**Homo sapiens TRIM46 Tripartite motif-containing protein 46**

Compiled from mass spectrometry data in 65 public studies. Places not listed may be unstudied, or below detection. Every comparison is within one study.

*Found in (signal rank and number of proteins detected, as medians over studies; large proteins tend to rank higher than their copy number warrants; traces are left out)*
  midbrain organoids  #360 of 2500 (1 study)
  dentate gyrus  #990 of 4900 (1 study)
  CA1 region of hippocampus  #1600 of 5300 (1 study)
  frontal lobe  #1400 of 3000 (1 study)
  cortical organoids  #2100 of 5400 (2 studies, 1300 to 2900)
  iPSC-derived cortical neurons  #1900 of 4600 (1 study)
  hippocampus  #1900 of 4700 (2 studies, 1600 to 2300)
  hippocampal graft (Homo sapiens with Mus musculus)  #2500 of 7600 (1 study)
  prefrontal cortex  #2700 of 8500 (1 study)
  blastocyst  #2300 of 5800 (1 study)
  Purkinje cells  #1700 of 3400 (1 study)
  NB1 cells  #2700 of 8300 (2 studies, 1800 to 3600)
  iPSC-derived neurons  #2600 of 7500 (4 studies, 1500 to 4700)
  temporal cortex  #2200 of 4800 (2 studies, 1800 to 2600)
  white matter  #2700 of 6900 (1 study)
  iPSC-derived neural cells  #3100 of 8300 (1 study)
  neurons  #2700 of 5800 (1 study)
  brain  #2800 of 5500 (2 studies, 2600 to 2900)
  pancreatic islets  #3100 of 6900 (1 study)
  telencephalic organoids  #2900 of 5900 (1 study)
  MAST109 cells  #3500 of 8700 (1 study)
  perirhinal cortex  #2700 of 4900 (1 study)
  induced neurons  #3600 of 8700 (2 studies, 2400 to 4700)
  KCNR cells  #3600 of 8700 (1 study)
  Mast97 cells  #3600 of 8700 (1 study)
  iPSC-derived astrocytes  #3200 of 6900 (2 studies, 2200 to 4300)
  double-positive cells  #3000 of 5800 (1 study)
  entorhinal cortex  #2700 of 4800 (1 study)
  SH-SY5Y cells  #4000 of 8000 (10 studies, middle half 3200 to 4300)
  colon organoids  #4000 of 7400 (1 study)
  T-ALL cells  #4100 of 7500 (1 study)
  cerebral cortex  #3600 of 5600 (3 studies, 3000 to 4700)
  cerebral organoids  #4200 of 7300 (2 studies, 3800 to 4600)
  DU145 cells  #3900 of 6000 (1 study)
  iPSC-derived dopaminergic neurons  #4700 of 8800 (1 study)
  neural progenitor cells  #3800 of 5700 (1 study)
  SK-N-BE(2) cells  #4000 of 6000 (1 study)
  medulloblastoma  #4600 of 7700 (2 studies, 4100 to 5100)
  colon goblet cells  #4500 of 6800 (1 study)
  induced pluripotent stem cells  #5000 of 8000 (2 studies, 4900 to 5100)
  medulloblastoma tumor  #5100 of 8300 (1 study)
  iPSC-derived endothelial cells  #4700 of 6700 (1 study)
  ovarian tumor  #5600 of 8900 (1 study)
  MD55A3 cells  #5200 of 7700 (1 study)

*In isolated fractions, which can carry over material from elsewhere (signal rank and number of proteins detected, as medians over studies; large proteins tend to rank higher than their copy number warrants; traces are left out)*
  fetal cortex cerebroids, insoluble extracellular matrix fraction  #630 of 2500 (1 study)

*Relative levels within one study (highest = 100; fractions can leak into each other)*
  BT-549 cells 100, LCC2 cells 30, HCC1937 cells 24, HCC70 cells 23, down to MCF7 cells 17
  COG-LL-402h cells 100, MOLT-13 cells 98, MOLT-14 cells 86, RCH-ACV cells 85, down to COG-LL-394h cells 11

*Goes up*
  development group (neonates and infants) vs children and adults — brain microvessels isolated from post-mortem human cortex — 5.3× (n=10)
  day 43 vs day 0 of differentiation — human cerebral organoids derived from stem cells — 1.5× (n=4)
  day 70 vs day 0 of differentiation — human cerebral organoids derived from stem cells — 2× (n=4)
  day 120 vs day 0 of differentiation — human cerebral organoids derived from stem cells — 1.8× (n=4)
  14 days of differentiation (PBS) vs undifferentiated — human neural stem cells differentiated in culture for 14 days vs human neural stem cells in culture — 2.7× (n=3)
  Ngn2-induced neurons (18 days) vs hiPSCs — human hiPSC-derived Ngn2-induced neurons vs human hiPSCs — 5.6× (n=2)
  9 days of differentiation vs undifferentiated iPSCs — human iPSC-derived NGN2-induced glial-free excitatory neurons (igNeurons) differentiated from iPSCs — 4.4× (n=3)
  day 15 vs day 9 of differentiation — human iPSC-derived NGN2-induced glial-free excitatory neurons (igNeurons) differentiated from iPSCs — 1.9× (n=3)
  day 40 neurons vs undifferentiated iPSCs — human iPSC-derived NGN2-induced glial-free excitatory neurons (igNeurons) differentiated from iPSCs — 8.1× (n=3)
  day 7 of neuronal induction vs undifferentiated iPSCs — human iPSC-derived cells carrying doxycycline-inducible NGN2, cultured feeder-free — 13× (n=3)
  day 14 of neuronal induction vs undifferentiated iPSCs — human iPSC-derived cells carrying doxycycline-inducible NGN2, cultured feeder-free — 25× (n=3)
  iPSC-derived endothelial cells (day 21) vs undifferentiated iPSCs — human iPSC-derived endothelial cells vs human induced pluripotent stem cells — 2.1× (n=3)
  day 7 of neuronal differentiation vs undifferentiated iPSCs — human KOLF2.1J iPSCs differentiated into neurons in culture — 1.6× (n=5)
  day 10 of neuronal differentiation vs undifferentiated iPSCs — human KOLF2.1J iPSCs differentiated into neurons in culture — 3.6× (n=5)
  day 14 of neuronal differentiation vs undifferentiated iPSCs — human KOLF2.1J iPSCs differentiated into neurons in culture — 5.8× (n=5)
  day 21 of neuronal differentiation vs undifferentiated iPSCs — human KOLF2.1J iPSCs differentiated into neurons in culture — 5.6× (n=5)
  day 28 of neuronal differentiation vs undifferentiated iPSCs — human KOLF2.1J iPSCs differentiated into neurons in culture — 5.2× (n=5)
  differentiated vs undifferentiated, wild type — human SH-SY5Y neuroblastoma cells — 2.3× (n=3)
  day 90 vs day 60 — intact dorsal forebrain-enriched telencephalic organoids grown from human H9 embryonic stem cells — 1.3× (n=3)
  aging vs control — human WI-38 fibroblast cells — 1.7×

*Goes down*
  STBD1 siRNA knockdown vs control siRNA — human clear cell renal cell carcinoma (ccRCC) cell line cells — 2.3× (n=3)
  luminespib vs DMSO — CT5-3hTERT cancer-associated fibroblast spheroids — 2.6× (n=3)

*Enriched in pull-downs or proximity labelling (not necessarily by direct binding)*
  Flag-YTHDC1 pull-down vs empty vector pull-down — anti-FLAG pull-downs from human HEK293T cells — quantified only in YTHDC1 WT (n=3)

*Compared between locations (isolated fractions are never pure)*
  membrane/organelle fraction vs cytosol, resting cells — Homo sapiens CD4+ T cells — 2.2× lower (n=3)
  hSYN1::dTomato+ neurons vs SOX2::EGFP+ progenitors at day 40 — Homo sapiens — 1.9× higher (n=3)
  hSYN1::dTomato+ neurons vs SOX2::EGFP+ progenitors at day 60 — Homo sapiens — 2× higher (n=3)
  hSYN1::dTomato+ neurons vs SOX2::EGFP+ progenitors at day 90 — Homo sapiens — 2.1× higher (n=3)
  hSYN1::dTomato+ neurons vs SOX2::EGFP+ progenitors at day 120 — Homo sapiens — 1.9× higher (n=3)

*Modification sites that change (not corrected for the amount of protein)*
  S627 phosphorylation (Q7Z4K8): 10% serum (10 min) vs untreated — human cardiac myocytes (HCM) in culture — 3.9× higher (n=4)
  S627 phosphorylation (Q7Z4K8): DYRK1A(WT)-SFB overexpression vs parental — human RPE-1 retinal pigment epithelial cells — 2× higher (n=4)
  S79 phosphorylation (Q7Z4K8): 10% serum (10 min) vs untreated — human cardiac myocytes (HCM) in culture — 1.8× higher (n=4)
  S88 phosphorylation (Q7Z4K8): 10% serum (10 min) vs untreated — human cardiac myocytes (HCM) in culture — 33× lower (n=4)
  S88 phosphorylation (Q7Z4K8): 10% serum (10 min) vs untreated — human ML-1 cells — 2.3× lower (n=4)
  T112 phosphorylation (Q7Z4K8): 10% serum (10 min) vs untreated — human cardiac myocytes (HCM) in culture — 1.5× lower (n=4)